== PF3D7_1442400 (Uncharacterized protein), Plasmodium falciparum ==

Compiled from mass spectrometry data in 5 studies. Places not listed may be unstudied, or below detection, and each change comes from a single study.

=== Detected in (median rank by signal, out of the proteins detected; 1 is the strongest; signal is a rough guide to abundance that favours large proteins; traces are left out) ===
• asexual blood stage (Plasmodium falciparum with Homo sapiens)  #680 of 5900 (1 study)
• cultured cells  #2000 of 3800 (2 studies, 1800 to 2200)
• gametocytes  #2300 of 4300 (1 study)

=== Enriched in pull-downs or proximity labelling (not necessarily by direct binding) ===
• PhIL1-BirA-GFP with biotin vs wild-type 3D7 with biotin — streptavidin pull-downs from Plasmodium falciparum PfPhIL1-BirA-GFP blood-stage parasites vs streptavidin pull-downs from Plasmodium falciparum 3D7 blood-stage parasites — 11-fold (n=2)
• PhIL1-BirA-GFP with biotin vs wild-type 3D7 with biotin — streptavidin pull-downs from Plasmodium falciparum PfPhIL1-BirA-GFP blood-stage parasites, biotinylated peptide eluate vs streptavidin pull-downs from Plasmodium falciparum 3D7 blood-stage parasites, biotinylated peptide eluate — 5-fold (n=2)
• SPM3-BirA*-GFP pull-down vs parental control pull-down — streptavidin pull-downs from Plasmodium falciparum 3D7-iGP stage III gametocytes grown in human erythrocytes — 2.7-fold (n=3)